## 3-Hydroxyanthranilic acid

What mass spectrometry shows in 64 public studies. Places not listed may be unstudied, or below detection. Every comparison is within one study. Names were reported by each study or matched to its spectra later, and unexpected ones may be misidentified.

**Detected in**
  urine (Homo sapiens): 10 studies
  blood plasma (Homo sapiens): 7 studies
  blood serum (Homo sapiens): 5 studies
  liver (Mus musculus): 5 studies
  feces (Homo sapiens): 4 studies
  blood serum (Mus musculus): 4 studies
  cecal contents (Mus musculus): 2 studies
  feces (Mus musculus): 2 studies
  skeletal muscle (Mus musculus): 2 studies
  cultured cells (Eggerthella lenta): 1 study
  cultured cells (Fusobacterium nucleatum): 1 study
  latex (Hevea brasiliensis): 1 study
  fibroblasts (Homo sapiens): 1 study
  blood (Homo sapiens): 1 study
  A549 cells (Homo sapiens): 1 study
  left ventricle (Homo sapiens): 1 study
  right atrium (Homo sapiens): 1 study
  right ventricle (Homo sapiens): 1 study
  liver (Macaca fascicularis): 1 study
  blood serum (Macaca fascicularis): 1 study
  hepatic portal vein serum (Macaca fascicularis): 1 study
  kidney cortex (Mus musculus): 1 study
  soft tissue sarcoma (Mus musculus): 1 study
  feces (Mus musculus with Anaerostipes sp.): 1 study
  feces (Mus musculus with Citrobacter portucalensis): 1 study
  heart ventricle (Mus musculus): 1 study
  subcutaneous adipose tissue (Mus musculus): 1 study
  tumor-associated myeloid cells (Mus musculus): 1 study
  dorsal root ganglion (Mus musculus): 1 study
  bladder (Mus musculus): 1 study
  heart (Mus musculus): 1 study
  blood plasma (Mus musculus): 1 study
  extensor digitorum longus muscle (Mus musculus): 1 study
  soleus muscle (Mus musculus): 1 study
  blood plasma (Rattus norvegicus): 1 study
  cerebral cortex (Rattus norvegicus): 1 study
  blood plasma (Tamiasciurus hudsonicus): 1 study
  whole tadpole (Xenopus tropicalis): 1 study
  leaf (Zea mays): 1 study
  cecal contents (microbial community with Mus musculus): 1 study
  feces (microbial community with Homo sapiens): 1 study
  small intestine lumen (microbial community with Homo sapiens): 1 study
  stool (microbial community with Homo sapiens): 1 study

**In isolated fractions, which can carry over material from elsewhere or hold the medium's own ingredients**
  cultured cells, culture medium (Escherichia coli): 1 study
  culture medium (Homo sapiens): 1 study
  culture medium (Mus musculus): 1 study
  reactor water, culture medium (microbial community): 1 study

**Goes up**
  TgLC vs TgL mice after tamoxifen, both fed [serum of adult mice]: 9.2× (n=4)
  fasted vs fed in TgL mice after tamoxifen [serum of adult mice]: 7.6× (n=4)
  high-fat diet (placebo water) vs chow diet [cecal contents of 129S1/SvImJ mice]: 5.8× (n=4)
  high-fat high-sucrose (western) diet vs chow diet [cecum of male C57BL/6J mice]: 3.3× (n=3)
  24-month-old vs 3-month-old [liver of male C57BL/6NCrl mice]: 1.8× (n=7)

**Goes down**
  vancomycin vs placebo, both on high-fat diet [cecal contents of 129S1/SvImJ mice]: 75× (n=4)
  anoxia (0.1% O2) vs normoxia (21% O2) [human HCT-116 colorectal cancer cells, aqueous-phase metabolite extract]: 1.8× (n=10)
  24-month-old vs 3-month-old [liver of female C57BL/6NCrl mice]: 4.7× (n=7)
  last week before death vs more than 12 weeks before death [urine of patients with lung cancer]: 3.1× (n=26)
  2 weeks before death vs more than 12 weeks before death [urine of patients with lung cancer]: 2× (n=18)